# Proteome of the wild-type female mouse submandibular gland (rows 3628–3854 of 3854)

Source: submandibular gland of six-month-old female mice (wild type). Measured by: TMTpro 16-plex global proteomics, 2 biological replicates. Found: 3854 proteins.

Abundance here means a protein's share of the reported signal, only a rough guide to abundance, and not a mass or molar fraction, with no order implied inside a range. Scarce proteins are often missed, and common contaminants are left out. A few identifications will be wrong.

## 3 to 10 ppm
gene	accession	name
Acox3	Q9EPL9	Peroxisomal acyl-coenzyme A oxidase 3
Agps	Q8C0I1	Alkyldihydroxyacetonephosphate synthase, peroxisomal
Apba3	O88888	Amyloid-beta A4 precursor protein-binding family A member 3
Arhgap45	Q3TBD2	Rho GTPase-activating protein 45
Armc1	Q9D7A8	Armadillo repeat-containing protein 1
Ascc1	Q9D8Z1	Activating signal cointegrator 1 complex subunit 1
Ascc2	Q91WR3	Activating signal cointegrator 1 complex subunit 2
Atp11a	P98197	Phospholipid-transporting ATPase IH
Atxn7l3b	Q3UD01	Ataxin-7-like protein 3B
B3gnt6	Q3USF0	Acetylgalactosaminyl-O-glycosyl-glycoprotein beta-1,3-N-acetylglucosaminyltransferase
Baz1b	Q9Z277	Tyrosine-protein kinase BAZ1B
Bin3	Q9JI08	Bridging integrator 3
Bltp3b	A2RSJ4	Bridge-like lipid transfer protein family member 3B
Bop1	P97452	Ribosome biogenesis protein BOP1
Borcs7	Q9CRC6	BLOC-1-related complex subunit 7
Brcc3	P46737	Lys-63-specific deubiquitinase BRCC36
Brd2	Q7JJ13	Bromodomain-containing protein 2
Casd1	Q7TN73	N-acetylneuraminate (7)9-O-acetyltransferase
Caskin2	Q8VHK1	Caskin-2
Cc2d1a	Q8K1A6	Coiled-coil and C2 domain-containing protein 1A
Ccdc134	Q8C7V8	Coiled-coil domain-containing protein 134
Celsr3	Q91ZI0	Cadherin EGF LAG seven-pass G-type receptor 3
Cep170b	Q80U49	Centrosomal protein of 170 kDa protein B
Chkb	O55229	Choline/ethanolamine kinase
Ciao1	Q99KN2	Probable cytosolic iron-sulfur protein assembly protein CIAO1
Clpb	Q60649	Mitochondrial disaggregase
Cnot9	Q9JKY0	CCR4-NOT transcription complex subunit 9
Commd10	Q8JZY2	COMM domain-containing protein 10
Coq8b	Q566J8	Atypical kinase COQ8B, mitochondrial
Cox15	Q8BJ03	Heme A synthase COX15
Cryab	P23927	Alpha-crystallin B chain
Cybc1	Q3TYS2	Cytochrome b-245 chaperone 1
Dctn5	Q9QZB9	Dynactin subunit 5
Ddx47	Q9CWX9	Probable ATP-dependent RNA helicase DDX47
Dennd2d	Q91VV4	DENN domain-containing protein 2D
Dennd3	A2RT67	DENN domain-containing protein 3
Dhrs3	O88876	Short-chain dehydrogenase/reductase 3
Dpp9	Q8BVG4	Dipeptidyl peptidase 9
Edc3	Q8K2D3	Enhancer of mRNA-decapping protein 3
Eif2ak3	Q9Z2B5	Eukaryotic translation initiation factor 2-alpha kinase 3
Eif2b1	Q99LC8	Translation initiation factor eIF2B subunit alpha
Entpd7	Q3TCT4	Ectonucleoside triphosphate diphosphohydrolase 7
Eny2	Q9JIX0	Transcription and mRNA export factor ENY2
Epb41l5	Q8BGS1	Band 4.1-like protein 5
Evpl	Q9D952	Envoplakin
Exoc6b	A6H5Z3	Exocyst complex component 6B
Exoc7	O35250	Exocyst complex component 7
Exosc3	Q7TQK4	Exosome complex component RRP40
Fermt3	Q8K1B8	Fermitin family homolog 3
Fhip1a	Q505K2	FHF complex subunit HOOK-interacting protein 1A
Gba1	P17439	Lysosomal acid glucosylceramidase
Ggt5	Q9Z2A9	Glutathione hydrolase 5 proenzyme
Gjb1	P28230	Gap junction beta-1 protein
Glt8d1	Q6NSU3	Glycosyltransferase 8 domain-containing protein 1
Gorab	Q8BRM2	RAB6-interacting golgin
Grcc10	O35127	Protein C10
Grsf1	Q8C5Q4	G-rich sequence factor 1
Gtf3c1	Q8K284	General transcription factor 3C polypeptide 1
Hdgfl3	Q9JMG7	Hepatoma-derived growth factor-related protein 3
Hectd3	Q3U487	E3 ubiquitin-protein ligase HECTD3
Hopx	Q8R1H0	Homeodomain-only protein
Ift20	Q61025	Intraflagellar transport protein 20 homolog
Ikbkb	O88351	Inhibitor of nuclear factor kappa-B kinase subunit beta
Ints3	Q7TPD0	Integrator complex subunit 3
Irf2bp1	Q8R3Y8	Interferon regulatory factor 2-binding protein 1
Irgq	Q8VIM9	Immunity-related GTPase family Q protein
Kcnma1	Q08460	Calcium-activated potassium channel subunit alpha-1
Kdm3b	Q6ZPY7	Lysine-specific demethylase 3B
Kpna4	O35343	Importin subunit alpha-3
Krtcap3	Q8K177	Keratinocyte-associated protein 3
Lamtor2	Q9JHS3	Ragulator complex protein LAMTOR2
Lancl2	Q9JJK2	LanC-like protein 2
Large2	Q5XPT3	Xylosyl- and glucuronyltransferase LARGE2
Larp7	Q05CL8	La-related protein 7
Lemd2	Q6DVA0	LEM domain-containing protein 2
Maco1	Q7TQE6	Macoilin
Maip1	Q8BHE8	m-AAA protease-interacting protein 1, mitochondrial
Man2b2	O54782	Epididymis-specific alpha-mannosidase
Mbd3	Q9Z2D8	Methyl-CpG-binding domain protein 3
Mblac2	Q8BL86	Acyl-coenzyme A thioesterase MBLAC2
Mcm3	P25206	DNA replication licensing factor MCM3
Mgmt	P26187	Methylated-DNA--protein-cysteine methyltransferase
Micu2	Q8CD10	Calcium uptake protein 2, mitochondrial
Minpp1	Q9Z2L6	Multiple inositol polyphosphate phosphatase 1
Mios	Q8VE19	GATOR2 complex protein MIOS
Mocs2	Q9Z224	Molybdopterin synthase sulfur carrier subunit
Mon1a	Q6PDG8	Vacuolar fusion protein MON1 homolog A
Mrpl38	Q8K2M0	Large ribosomal subunit protein mL38
Mrps35	Q8BJZ4	Small ribosomal subunit protein mS35
Mrto4	Q9D0I8	mRNA turnover protein 4 homolog
Mvk	Q9R008	Mevalonate kinase
Myh10	Q61879	Myosin-10
Myo1g	Q5SUA5	Unconventional myosin-Ig
Myo5a	Q99104	Unconventional myosin-Va
Ndufaf4	Q9D1H6	NADH dehydrogenase [ubiquinone] 1 alpha subcomplex assembly factor 4
Nek7	Q9ES74	Serine/threonine-protein kinase Nek7
Nfkb2	Q9WTK5	Nuclear factor NF-kappa-B p100 subunit
Nfx1	B1AY10	Transcriptional repressor NF-X1
Nifk	Q91VE6	MKI67 FHA domain-interacting nucleolar phosphoprotein
Nos1	Q9Z0J4	Nitric oxide synthase 1
Nr3c1	P06537	Glucocorticoid receptor
Nrbf2	Q8VCQ3	Nuclear receptor-binding factor 2
Nudcd3	Q8R1N4	NudC domain-containing protein 3
Nup188	Q6ZQH8	Nucleoporin NUP188
P33monox	Q9DBN4	Putative monooxygenase p33MONOX
Papln	Q9EPX2	Papilin
Pard6b	Q9JK83	Partitioning defective 6 homolog beta
Pbrm1	Q8BSQ9	Protein polybromo-1
Pdpk1	Q9Z2A0	3-phosphoinositide-dependent protein kinase 1
Pi4k2a	Q2TBE6	Phosphatidylinositol 4-kinase type 2-alpha
Pi4k2b	Q8CBQ5	Phosphatidylinositol 4-kinase type 2-beta
Pik3c3	Q6PF93	Phosphatidylinositol 3-kinase catalytic subunit type 3
Plekha6	Q7TQG1	Pleckstrin homology domain-containing family A member 6
Plxdc2	Q9DC11	Plexin domain-containing protein 2
Polr2f	P61219	DNA-directed RNA polymerases I, II, and III subunit RPABC2
Polr2h	Q923G2	DNA-directed RNA polymerases I, II, and III subunit RPABC3
Pptc7	Q6NVE9	Protein phosphatase PTC7 homolog
Pqbp1	Q91VJ5	Polyglutamine-binding protein 1
Ptprk	P35822	Receptor-type tyrosine-protein phosphatase kappa
Pus7	Q91VU7	Pseudouridylate synthase 7 homolog
Q5EBG8	Q5EBG8	Uncharacterized protein C1orf50 homolog
Q8C3W1	Q8C3W1	Uncharacterized protein C1orf198 homolog
Q9CYI0	Q9CYI0	Protein Njmu-R1
Q9D7E4	Q9D7E4	UPF0449 protein C19orf25 homolog
Rbm12	Q8R4X3	RNA-binding protein 12
Rbm27	Q5SFM8	RNA-binding protein 27
Rbsn	Q80Y56	Rabenosyn-5
Rfc4	Q99J62	Replication factor C subunit 4
Rfx1	P48377	MHC class II regulatory factor RFX1
Rhot2	Q8JZN7	Mitochondrial Rho GTPase 2
Ripk1	Q60855	Receptor-interacting serine/threonine-protein kinase 1
Rnf2	Q9CQJ4	E3 ubiquitin-protein ligase RING2
Rragb	Q6NTA4	Ras-related GTP-binding protein B
Rrp12	Q6P5B0	RRP12-like protein
Rrs1	Q9CYH6	Ribosome biogenesis regulatory protein homolog
Sars2	Q9JJL8	Serine--tRNA ligase, mitochondrial
Scaf4	Q7TSH6	SR-related and CTD-associated factor 4
Septin1	P42209	Septin-1
Serf2	P84102	Small EDRK-rich factor 2
Serpina3n	Q91WP6	Serine protease inhibitor A3N
Sh3bp4	Q921I6	SH3 domain-binding protein 4
Shc1	P98083	SHC-transforming protein 1
Slc12a7	Q9WVL3	Solute carrier family 12 member 7
Slc35c1	Q8BLX4	GDP-fucose transporter 1
Slc4a7	Q8BTY2	Sodium bicarbonate cotransporter 3
Slfn5	Q8CBA2	Schlafen family member 5
Slit2	Q9R1B9	Slit homolog 2 protein
Sms	P97355	Spermine synthase
Snap47	Q8R570	Synaptosomal-associated protein 47
Snx4	Q91YJ2	Sorting nexin-4
Spint1	Q9R097	Kunitz-type protease inhibitor 1
Sptlc2	P97363	Serine palmitoyltransferase 2
Srbd1	Q497V5	S1 RNA-binding domain-containing protein 1
Stap2	Q8R0L1	Signal-transducing adaptor protein 2
Stat2	Q9WVL2	Signal transducer and activator of transcription 2
Tamm41	Q3TUH1	Phosphatidate cytidylyltransferase, mitochondrial
Tex2	Q6ZPJ0	Testis-expressed protein 2
Tma16	Q9CR02	Translation machinery-associated protein 16
Tradd	Q3U0V2	Tumor necrosis factor receptor type 1-associated DEATH domain protein
Trim21	Q62191	E3 ubiquitin-protein ligase TRIM21
Trip4	Q9QXN3	Activating signal cointegrator 1
Tsc22d4	Q9EQN3	TSC22 domain family protein 4
Tssc4	Q9JHE7	U5 small nuclear ribonucleoprotein TSSC4
Tubgcp3	P58854	Gamma-tubulin complex component 3
Ube2j1	Q9JJZ4	Ubiquitin-conjugating enzyme E2 J1
Ubr5	Q80TP3	E3 ubiquitin-protein ligase UBR5
Vav2	Q60992	Guanine nucleotide exchange factor VAV2
Wwp2	Q9DBH0	NEDD4-like E3 ubiquitin-protein ligase WWP2
Xrcc1	Q60596	DNA repair protein XRCC1
Zc3h14	Q8BJ05	Zinc finger CCCH domain-containing protein 14
Zfand2b	Q91X58	AN1-type zinc finger protein 2B

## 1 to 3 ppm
symbol	accession	name
Aar2	Q9D2V5	Protein AAR2 homolog
Adam9	Q61072	Disintegrin and metalloproteinase domain-containing protein 9
Afg3l1	Q920A7	Mitochondrial inner membrane m-AAA protease component AFG3L1
Agpat1	O35083	1-acyl-sn-glycerol-3-phosphate acyltransferase alpha
Anapc7	Q9WVM3	Anaphase-promoting complex subunit 7
Aox3	G3X982	Aldehyde oxidase 3
Arih1	Q9Z1K5	E3 ubiquitin-protein ligase ARIH1
Atp6ap1	Q9R1Q9	V-type proton ATPase subunit S1
Clns1a	Q61189	Methylosome subunit pICln
Crppa	Q5RJG7	D-ribitol-5-phosphate cytidylyltransferase
Ctcf	Q61164	Transcriptional repressor CTCF
Ctu2	Q3U308	Cytoplasmic tRNA 2-thiolation protein 2
Cul4b	A2A432	Cullin-4B
Dnttip2	Q8R2M2	Deoxynucleotidyltransferase terminal-interacting protein 2
Dock9	Q8BIK4	Dedicator of cytokinesis protein 9
Edem2	Q8BJT9	ER degradation-enhancing alpha-mannosidase-like protein 2
Gigyf2	Q6Y7W8	GRB10-interacting GYF protein 2
Gtpbp3	Q923K4	5-taurinomethyluridine-[tRNA] synthase subunit GTPB3, mitochondrial
Hmg20a	Q9DC33	High mobility group protein 20A
Limch1	Q3UH68	LIM and calponin homology domains-containing protein 1
Lmbrd1	Q8K0B2	Lysosomal cobalamin transport escort protein LMBD1
Lrrc26	Q91W20	Leucine-rich repeat-containing protein 26
Lsm14b	Q8CGC4	Protein LSM14 homolog B
Map7d1	A2AJI0	MAP7 domain-containing protein 1
Mettl13	Q91YR5	eEF1A lysine and N-terminal methyltransferase
Mmp2	P33434	72 kDa type IV collagenase
Mrpl22	Q8BU88	Large ribosomal subunit protein uL22m
Mtfr1l	Q9CWE0	Mitochondrial fission regulator 1-like
Nt5dc3	Q3UHB1	5'-nucleotidase domain-containing protein 3
Pgcka1	Q99K99	PDCD10 and GCKIII kinases-associated protein 1
Pls1	Q3V0K9	Plastin-1
Ppip5k2	Q6ZQB6	Inositol hexakisphosphate and diphosphoinositol-pentakisphosphate kinase 2
Prrc2a	Q7TSC1	Protein PRRC2A
R3hcc1	Q8BSI6	R3H and coiled-coil domain-containing protein 1
Rab3ip	Q68EF0	Rab-3A-interacting protein
Rars2	Q3U186	Probable arginine--tRNA ligase, mitochondrial
Retreg2	Q6NS82	Reticulophagy regulator 2
Rpp30	O88796	Ribonuclease P protein subunit p30
Smg1	Q8BKX6	Serine/threonine-protein kinase SMG1
Tbce	Q8CIV8	Tubulin-specific chaperone E
Trim32	Q8CH72	E3 ubiquitin-protein ligase TRIM32
Trmt6	Q8CE96	tRNA (adenine(58)-N(1))-methyltransferase non-catalytic subunit TRM6
Trmu	Q9DAT5	Mitochondrial tRNA-specific 2-thiouridylase 1
Tsc1	Q9EP53	Hamartin
Ttc7b	E9Q6P5	Tetratricopeptide repeat protein 7B
Ubl7	Q91W67	Ubiquitin-like protein 7
Ubr1	O70481	E3 ubiquitin-protein ligase UBR1
Ugt1a2	P70691	UDP-glucuronosyltransferase 1-2
Zdhhc13	Q9CWU2	Palmitoyltransferase ZDHHC13
Znf638	Q61464	Zinc finger protein 638

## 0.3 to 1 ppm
gene name	protein id	description
Cfap20	Q8BTU1	Cilia- and flagella-associated protein 20
Lamb3	Q61087	Laminin subunit beta-3
Ppie	Q9QZH3	Peptidyl-prolyl cis-trans isomerase E
Ppp1r21	Q3TDD9	Protein phosphatase 1 regulatory subunit 21
Setd7	Q8VHL1	Histone-lysine N-methyltransferase SETD7
Stat6	P52633	Signal transducer and transcription activator 6